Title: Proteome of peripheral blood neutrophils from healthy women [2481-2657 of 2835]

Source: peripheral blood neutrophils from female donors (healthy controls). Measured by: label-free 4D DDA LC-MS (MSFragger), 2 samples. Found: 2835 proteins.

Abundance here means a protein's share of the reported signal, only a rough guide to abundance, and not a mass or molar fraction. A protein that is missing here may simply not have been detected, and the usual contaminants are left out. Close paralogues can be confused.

- B4DT46 – Cytochrome b-245 light chain: 13 ppm, seen in 1 of 2
- GNPAT – Dihydroxyacetone phosphate acyltransferase [O15228]: 13 ppm
- B7Z6C9 – Transmembrane 9 superfamily member: 13 ppm
- CASP8 – Caspase-8 [Q14790]: 13 ppm
- NENF – Neudesin [Q9UMX5]: 13 ppm, seen in 1 of 2
- FBXO6 – F-box only protein 6 [Q9NRD1]: 13 ppm
- NFU1 – NFU1 iron-sulfur cluster scaffold homolog, mitochondrial [Q9UMS0]: 13 ppm
- Q5J8M4 – Migration-inducing gene 14: 13 ppm
- UMAD1 – UBAP1-MVB12-associated (UMA)-domain containing protein 1 [C9J7I0]: 13 ppm
- OSGEP – tRNA N6-adenosine threonylcarbamoyltransferase [Q9NPF4]: 13 ppm
- CES1 – Liver carboxylesterase 1 [P23141]: 12 ppm
- SRM – Spermidine synthase [P19623]: 12 ppm
- NUP160 – Nuclear pore complex protein Nup160 [Q12769]: 12 ppm, seen in 1 of 2
- AHCYL1 – Adenosylhomocysteinase [Q2NKW8]: 12 ppm
- RPL35A – Large ribosomal subunit protein eL33 [P18077]: 12 ppm
- AGTPBP1 – Cytosolic carboxypeptidase 1 [Q9UPW5]: 12 ppm
- WDR77 – Methylosome protein WDR77 [Q9BQA1]: 12 ppm
- VAC14 – Protein VAC14 homolog [Q08AM6]: 12 ppm
- VPS37C – Vacuolar protein sorting-associated protein 37C [A5D8V6]: 12 ppm, seen in 1 of 2
- SLC38A10 – Solute carrier family 38 member 10 [Q9HBR0]: 12 ppm
- STK17B – Serine/threonine-protein kinase 17B [O94768]: 12 ppm
- S6BGE0 – IgG H chain: 12 ppm
- MTAP – S-methyl-5'-thioadenosine phosphorylase [Q13126]: 12 ppm
- INPPL1 – Phosphatidylinositol 3,4,5-trisphosphate 5-phosphatase 2 [O15357]: 12 ppm
- cytB – Cytochrome b [A0A679C7H2]: 12 ppm
- TUBGCP2 – Gamma-tubulin complex component 2 [Q9BSJ2]: 12 ppm
- NUP58 – Nucleoporin p58/p45 [Q9BVL2]: 12 ppm, seen in 1 of 2
- ABCB7 – Iron-sulfur clusters transporter ABCB7, mitochondrial [O75027]: 12 ppm
- NUCKS1 – Nuclear ubiquitous casein and cyclin-dependent kinase substrate 1 [Q9H1E3]: 12 ppm
- MFN2 – Mitofusin-2 [O95140]: 12 ppm, seen in 1 of 2
- PIK3C3 – Phosphatidylinositol 3-kinase catalytic subunit type 3 [Q8NEB9]: 12 ppm, seen in 1 of 2
- MFF – Mitochondrial fission factor [Q9GZY8]: 12 ppm, seen in 1 of 2
- UBA5 – Ubiquitin-like modifier-activating enzyme 5 [Q9GZZ9]: 12 ppm
- A0A5C2FT69 – IG c11_light_IGKV3-15_IGKJ5: 12 ppm
- VCPIP1 – Deubiquitinating protein VCPIP1 [Q96JH7]: 12 ppm
- U2SURP – U2 snRNP-associated SURP motif-containing protein [O15042]: 12 ppm, seen in 1 of 2
- DCAF11 – DDB1- and CUL4-associated factor 11 [Q8TEB1]: 12 ppm
- TK2 – Thymidine kinase 2, mitochondrial [O00142]: 12 ppm
- SMPD4 – Sphingomyelin phosphodiesterase 4 [A0A7P0T9J6]: 12 ppm
- PLGRKT – Plasminogen receptor (KT) [Q9HBL7]: 12 ppm, seen in 1 of 2
- VAPB – Vesicle-associated membrane protein-associated protein B/C [O95292]: 12 ppm
- IKBIP – Inhibitor of nuclear factor kappa-B kinase-interacting protein [Q70UQ0]: 12 ppm
- ADAM17 – Disintegrin and metalloproteinase domain-containing protein 17 [P78536]: 12 ppm, seen in 1 of 2
- MX1 – Interferon-induced GTP-binding protein Mx1 [P20591]: 12 ppm
- DENND4B – DENN domain-containing protein 4B [O75064]: 12 ppm
- HSPE1-MOB4 – 10 kDa heat shock protein, mitochondrial [S4R3N1]: 12 ppm, seen in 1 of 2
- NDUFB5 – NADH dehydrogenase [ubiquinone] 1 beta subcomplex subunit 5, mitochondrial [O43674]: 11 ppm, seen in 1 of 2
- FAM63A – Ubiquitin carboxyl-terminal hydrolase [D3DV11]: 11 ppm
- EDC4 – Enhancer of mRNA-decapping protein 4 [Q6P2E9]: 11 ppm
- MLYCD – Malonyl-CoA decarboxylase, mitochondrial [O95822]: 11 ppm
- PSEN1 – Presenilin-1 [P49768]: 11 ppm, seen in 1 of 2
- RAB4B – Ras-related protein Rab-4B [P61018]: 11 ppm
- EIF1AY – Eukaryotic translation initiation factor 1A, Y-chromosomal [O14602]: 11 ppm
- CLPTM1 – Putative lipid scramblase CLPTM1 [O96005]: 11 ppm
- SEC24B – Protein transport protein Sec24B [O95487]: 11 ppm
- DHRS1 – Dehydrogenase/reductase SDR family member 1 [Q96LJ7]: 11 ppm
- STARD3 – StAR related lipid transfer domain containing 3 [J3QLM1]: 11 ppm
- CLPTM1L – Lipid scramblase CLPTM1L [Q96KA5]: 11 ppm
- ARAF – Serine/threonine-protein kinase A-Raf [P10398]: 11 ppm
- HINT1 – Adenosine 5'-monophosphoramidase HINT1 [P49773]: 11 ppm
- AKT2 – non-specific serine/threonine protein kinase [A0A0U4CQG9]: 11 ppm, seen in 1 of 2
- WBP11 – WW domain-binding protein 11 [Q9Y2W2]: 11 ppm
- HMGN1 – Non-histone chromosomal protein HMG-14 [P05114]: 11 ppm, seen in 1 of 2
- UBAC1 – Ubiquitin-associated domain-containing protein 1 [Q9BSL1]: 11 ppm
- RBM4 – RNA-binding protein 4 [Q9BWF3]: 11 ppm
- SRGAP2 – SLIT-ROBO Rho GTPase-activating protein 2 [O75044]: 11 ppm
- SIRT5 – NAD-dependent protein deacylase sirtuin-5, mitochondrial [Q9NXA8]: 11 ppm
- ISG15 – Ubiquitin-like protein ISG15 [P05161]: 11 ppm
- TM9SF4 – Transmembrane 9 superfamily member 4 [Q92544]: 11 ppm
- GIMAP1 – GTPase IMAP family member 1 [Q8WWP7]: 11 ppm
- BST2 – Bone marrow stromal antigen 2 [Q10589]: 11 ppm
- SAMD9 – Sterile alpha motif domain-containing protein 9 [Q5K651]: 11 ppm
- RAB5A – Ras-related protein Rab-5A [P20339]: 11 ppm
- CSTF3 – Cleavage stimulation factor subunit 3 [Q12996]: 11 ppm, seen in 1 of 2
- CIAO2A – Cytosolic iron-sulfur assembly component 2A [Q9H5X1]: 11 ppm, seen in 1 of 2
- PTRHD1 – Putative peptidyl-tRNA hydrolase PTRHD1 [Q6GMV3]: 11 ppm, seen in 1 of 2
- HDLBP – Vigilin [Q00341]: 10 ppm
- ARFIP1 – Arfaptin-1 [P53367]: 10 ppm, seen in 1 of 2
- WAPL – Wings apart-like protein homolog [Q7Z5K2]: 10 ppm
- HDHD3 – Haloacid dehalogenase-like hydrolase domain-containing protein 3 [Q9BSH5]: 10 ppm
- P4HA1 – Prolyl 4-hydroxylase subunit alpha-1 [P13674]: 10 ppm, seen in 1 of 2
- PURB – Transcriptional regulator protein Pur-beta [Q96QR8]: 10 ppm, seen in 1 of 2
- CTPS2 – CTP synthase 2 [Q9NRF8]: 10 ppm
- HCLS1 – Hematopoietic lineage cell-specific protein [P14317]: 10 ppm
- BPNT2 – Golgi-resident adenosine 3',5'-bisphosphate 3'-phosphatase [Q9NX62]: 10 ppm, seen in 1 of 2
- RFC5 – Replication factor C subunit 5 [P40937]: 10 ppm, seen in 1 of 2
- ABCB10 – ATP-binding cassette sub-family B member 10, mitochondrial [Q9NRK6]: 10 ppm
- B3KVU7 – cDNA FLJ41544 fis, clone CERVX2002430, highly similar to Vesicle-associated membrane protein-associated protein B/C: 10 ppm, seen in 1 of 2
- RAB33A – Ras-related protein Rab-33A [Q14088]: 10 ppm
- STARD3NL – STARD3 N-terminal-like protein [O95772]: 10 ppm
- LDAH – Lipid droplet-associated hydrolase [Q9H6V9]: 10 ppm
- FKBP4 – Peptidyl-prolyl cis-trans isomerase FKBP4 [Q02790]: 10 ppm
- RAB22A – Ras-related protein Rab-22A [Q9UL26]: 10 ppm
- BORCS8 – BLOC-1-related complex subunit 8 [Q96FH0]: 10 ppm, seen in 1 of 2
- PTPRE – Receptor-type tyrosine-protein phosphatase epsilon [P23469]: 9.9 ppm
- COMMD2 – COMM domain-containing protein 2 [Q86X83]: 9.9 ppm
- A0A5C2GAF0 – IGH + IGL c182_light_IGKV3-11_IGKJ5: 9.9 ppm
- FAM114A2 – Protein FAM114A2 [Q9NRY5]: 9.9 ppm
- A0A5C2G167 – IGL c3011_light_IGKV1-5_IGKJ2: 9.9 ppm
- SERBP1 – SERPINE1 mRNA-binding protein 1 [Q8NC51]: 9.9 ppm
- LANCL2 – LanC-like protein 2 [Q9NS86]: 9.8 ppm
- PAAF1 – Proteasomal ATPase-associated factor 1 [Q9BRP4]: 9.8 ppm, seen in 1 of 2
- BRD3 – Bromodomain-containing protein 3 [Q15059]: 9.8 ppm
- SP3 – Transcription factor Sp3 [Q02447]: 9.8 ppm
- SPAG9 – C-Jun-amino-terminal kinase-interacting protein 4 [O60271]: 9.8 ppm
- THOC6 – THO complex subunit 6 [Q86W42]: 9.8 ppm
- HDHD5 – Haloacid dehalogenase-like hydrolase domain-containing 5 [Q9BXW7]: 9.8 ppm
- AHCTF1 – Protein ELYS [Q8WYP5]: 9.8 ppm
- SIGLEC10 – Sialic acid-binding Ig-like lectin 10 [Q96LC7]: 9.7 ppm
- TNFAIP2 – Tumor necrosis factor alpha-induced protein 2 [Q03169]: 9.7 ppm
- OSBPL9 – Oxysterol-binding protein-related protein 9 [Q96SU4]: 9.7 ppm
- TXNRD2 – Thioredoxin reductase 2, mitochondrial [Q9NNW7]: 9.7 ppm
- EEFSEC – Selenocysteine-specific elongation factor [P57772]: 9.6 ppm
- B4DQI9 – cDNA FLJ53854, highly similar to Vacuolar ATP synthase subunit B, brain isoform: 9.6 ppm
- ADRM1 – Proteasomal ubiquitin receptor ADRM1 [Q16186]: 9.6 ppm
- MPC2 – Mitochondrial pyruvate carrier 2 [O95563]: 9.5 ppm
- VPS26C – Vacuolar protein sorting-associated protein 26C [O14972]: 9.5 ppm
- COX7A2L – Cytochrome c oxidase subunit 7A2-like, mitochondrial [O14548]: 9.4 ppm, seen in 1 of 2
- ZNF207 – BUB3-interacting and GLEBS motif-containing protein ZNF207 [O43670]: 9.4 ppm
- LEMD3 – Inner nuclear membrane protein Man1 [Q9Y2U8]: 9.4 ppm
- ARMC8 – Armadillo repeat-containing protein 8 [Q8IUR7]: 9.4 ppm, seen in 1 of 2
- AKR1A1 – Aldo-keto reductase family 1 member A1 [P14550]: 9.2 ppm
- IFNGR1 – Interferon gamma receptor 1 [P15260]: 9.2 ppm
- MAN2A1 – Alpha-mannosidase 2 [Q16706]: 9.1 ppm
- BORCS5 – BLOC-1-related complex subunit 5 [Q969J3]: 9.1 ppm
- A8K4K0 – cDNA FLJ75006, highly similar to Homo sapiens CD177 molecule, mRNA: 9.1 ppm, seen in 1 of 2
- CHCHD4 – Mitochondrial intermembrane space import and assembly protein 40 [Q8N4Q1]: 9.1 ppm
- OSBPL11 – Oxysterol-binding protein-related protein 11 [Q9BXB4]: 9 ppm
- CMIP – C-Maf-inducing protein [Q8IY22]: 9 ppm
- TOR1AIP2 – Torsin-1A-interacting protein 2 [Q8NFQ8]: 8.9 ppm
- DHX38 – Pre-mRNA-splicing factor ATP-dependent RNA helicase PRP16 [Q92620]: 8.9 ppm, seen in 1 of 2
- TMCC3 – Transmembrane and coiled-coil domain protein 3 [Q9ULS5]: 8.9 ppm, seen in 1 of 2
- CST3 – Cystatin-C [P01034]: 8.9 ppm, seen in 1 of 2
- PARP9 – Protein mono-ADP-ribosyltransferase PARP9 [Q8IXQ6]: 8.9 ppm, seen in 1 of 2
- LZIC – Protein LZIC [Q8WZA0]: 8.8 ppm, seen in 1 of 2
- MAST3 – Microtubule-associated serine/threonine-protein kinase 3 [O60307]: 8.8 ppm
- SERINC3 – Serine incorporator 3 [Q13530]: 8.7 ppm
- PSIP1 – PC4 and SFRS1-interacting protein [O75475]: 8.7 ppm
- KXD1 – KxDL motif-containing protein 1 [Q9BQD3]: 8.7 ppm, seen in 1 of 2
- HBQ1 – Hemoglobin subunit theta-1 [P09105]: 8.6 ppm
- TMEM106B – Transmembrane protein 106B [Q9NUM4]: 8.6 ppm, seen in 1 of 2
- LANCL1 – Glutathione S-transferase LANCL1 [O43813]: 8.6 ppm, seen in 1 of 2
- CSF2RB – Cytokine receptor common subunit beta [P32927]: 8.6 ppm, seen in 1 of 2
- NT5DC3 – 5'-nucleotidase domain-containing protein 3 [Q86UY8]: 8.6 ppm, seen in 1 of 2
- UBE3C – Ubiquitin-protein ligase E3C [Q15386]: 8.6 ppm, seen in 1 of 2
- BRIX1 – Ribosome biogenesis protein BRX1 homolog [Q8TDN6]: 8.5 ppm
- KIF1B – Kinesin-like protein KIF1B [O60333]: 8.5 ppm, seen in 1 of 2
- COQ5 – 2-methoxy-6-polyprenyl-1,4-benzoquinol methylase, mitochondrial [Q5HYK3]: 8.5 ppm
- BRD4 – Bromodomain-containing protein 4 [O60885]: 8.5 ppm
- BLOC1S1 – Biogenesis of lysosome-related organelles complex 1 subunit 1 [P78537]: 8.5 ppm, seen in 1 of 2
- TXNIP – Thioredoxin-interacting protein [Q9H3M7]: 8.5 ppm
- DR1 – Protein Dr1 [Q01658]: 8.5 ppm
- RAP1B – Ras-related protein Rap-1b [P61224]: 8.4 ppm, seen in 1 of 2
- XK – Endoplasmic reticulum membrane adapter protein XK [P51811]: 8.4 ppm
- PITPNB – Phosphatidylinositol transfer protein beta isoform [P48739]: 8.4 ppm
- CRNKL1 – Crooked neck-like protein 1 [Q9BZJ0]: 8.4 ppm
- DOCK10 – Dedicator of cytokinesis protein 10 [Q96BY6]: 8.3 ppm
- SUMO3 – Small ubiquitin-related modifier 3 [P55854]: 8.3 ppm
- UBXN1 – UBX domain-containing protein 1 [Q04323]: 8.3 ppm, seen in 1 of 2
- PAPSS1 – Bifunctional 3'-phosphoadenosine 5'-phosphosulfate synthase 1 [O43252]: 8.2 ppm, seen in 1 of 2
- DERA – Deoxyribose-phosphate aldolase [Q9Y315]: 8.2 ppm, seen in 1 of 2
- AOC1 – Diamine oxidase [copper-containing] [P19801]: 8.2 ppm, seen in 1 of 2
- PLOD1 – Procollagen-lysine,2-oxoglutarate 5-dioxygenase 1 [Q02809]: 8.2 ppm, seen in 1 of 2
- WTAP – Pre-mRNA-splicing regulator WTAP [Q15007]: 8.2 ppm, seen in 1 of 2
- ACAD8 – Isobutyryl-CoA dehydrogenase, mitochondrial [Q9UKU7]: 8.2 ppm
- SIRT2 – NAD-dependent protein deacetylase sirtuin-2 [Q8IXJ6]: 8.2 ppm, seen in 1 of 2
- KPNA3 – Importin subunit alpha-4 [O00505]: 8.1 ppm
- CDV3 – Protein CDV3 homolog [Q9UKY7]: 8.1 ppm
- ATRN – Attractin [O75882]: 8 ppm, seen in 1 of 2
- BTD – Biotinidase [P43251]: 8 ppm, seen in 1 of 2
- APIP – Methylthioribulose-1-phosphate dehydratase [Q96GX9]: 7.9 ppm, seen in 1 of 2
- ITCH – E3 ubiquitin-protein ligase Itchy homolog [Q96J02]: 7.9 ppm, seen in 1 of 2
- EXOC5 – Exocyst complex component 5 [O00471]: 7.9 ppm
- LMF2 – Lipase maturation factor 2 [Q9BU23]: 7.9 ppm, seen in 1 of 2
- PRPF4 – U4/U6 small nuclear ribonucleoprotein Prp4 [O43172]: 7.9 ppm, seen in 1 of 2
- QDPR – Dihydropteridine reductase [P09417]: 7.8 ppm
- NFS1 – Cysteine desulfurase [Q9Y697]: 7.8 ppm